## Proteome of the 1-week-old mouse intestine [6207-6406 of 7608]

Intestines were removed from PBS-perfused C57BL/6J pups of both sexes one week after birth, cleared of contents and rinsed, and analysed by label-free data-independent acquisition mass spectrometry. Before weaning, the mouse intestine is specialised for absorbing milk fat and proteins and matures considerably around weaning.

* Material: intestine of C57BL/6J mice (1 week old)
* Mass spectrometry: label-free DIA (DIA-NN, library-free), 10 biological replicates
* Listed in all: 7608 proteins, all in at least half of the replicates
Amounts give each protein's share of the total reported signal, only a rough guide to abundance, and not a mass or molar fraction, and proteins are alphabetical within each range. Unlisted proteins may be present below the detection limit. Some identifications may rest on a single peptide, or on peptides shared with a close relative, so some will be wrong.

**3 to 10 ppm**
* Abhd5
* Acot12
* Acsl4
* Adgra2
* Adgre1
* Akap8l
* Akr1b8
* Alpl
* Arg2
* Arhgap42
* Arhgef40
* Armh3
* Aspg
* Atad5
* Atg13
* Atp11a
* B3gat3
* Bbox1
* Bcl2l11
* Bms1
* Borcs6
* Bud13
* Cadps
* Ccm2
* Ccz1
* Cdcp1
* Cdk2
* Cep41
* Cln5
* Cnot11
* Coprs
* Crtc3
* Ctdspl
* Cttnbp2
* Cwf19l2
* Cxxc1
* Cybb
* Dbr1
* Dchs1
* Defa2/Defa3/Defa7/…
* Dennd1b
* Dennd5b
* Dhdh
* Dhx29
* Dhx8
* Dimt1
* Dnah10
* Dock4
* Dpep2
* Eif1b
* Eif2b2
* Elmo2
* Elp4
* Ercc6l
* Erich1
* Esrp1
* F12
* Fam162b
* Ferry3
* Fkbp1b
* Fmnl1
* Fndc3b
* Fxyd7
* Gabarapl1
* Garre1
* Gm17783
* Grin3a
* H2-DMb2
* Hebp2
* Helz2
* Hgsnat
* Hid1
* Hnf1b
* Hpgds
* Hps5
* Hycc2
* Igfbp2
* Igkv12-46
* Igsf3
* Ikzf3
* Il18
* Ing1
* Ipo8
* Jmjd6
* Kazn
* Kidins220
* Ltbp3
* Lysmd3
* Maff
* Map1lc3a
* Map3k4
* Mdn1
* Meak7
* Mettl2
* Mgat1
* Mlkl
* Mrpl2
* Mrpl20
* Muc5ac
* Nacad
* Naip1
* Nanp
* Nav1
* Neo1
* Ngdn
* Nom1
* Nsl1
* Ntan1
* Nusap1
* Oasl2
* Obsl1
* Ocrl
* Olr1
* Otud5
* Oxnad1
* Oxsm
* P33monox
* Pak1ip1
* Pclaf
* Pclo
* Pde2a
* Peak1
* Pelo
* Pigt
* Pik3r4
* Pip
* Pknox1
* Plcb4
* Plekha2
* Plekhg5
* Plxnd1
* Pm20d1
* Pnpla8
* Poglut2
* Ppp1r1a
* Prag1
* Prdm2
* Prim1
* Prkci
* Prkd2
* Ptgis
* Rab13
* Rabl3
* Rap2a
* Rapgef6
* Rcor3
* Rdh10
* Rflnb
* Rmdn2
* Rnf31
* Robo2
* Rps6kc1
* Rptor
* Rrp12
* Satb2
* Sdhaf1
* Sec11c
* Serpina10
* Sgtb
* Sh3d21
* Shank1
* Slc12a5
* Slc39a6
* Slc7a1
* Smcr8
* Smpd1
* Sorl1
* Ssc5d
* Surf1
* Tacc3
* Tada3
* Taf13
* Tap2
* Tars2
* Tatdn1
* Tbc1d23
* Tbc1d8
* Tbp
* Tff2
* Them4
* Tia1
* Tmem39b
* Toe1
* Trappc11
* Tusc2
* Tut1
* Ube2j2
* Ubn2
* Ulk3
* Uqcc1
* Uqcc5
* Usp46
* Vps41
* Vps8
* Zdhhc20
* Znf24
* Znf318
* Znf524
* Znf652
* Znf668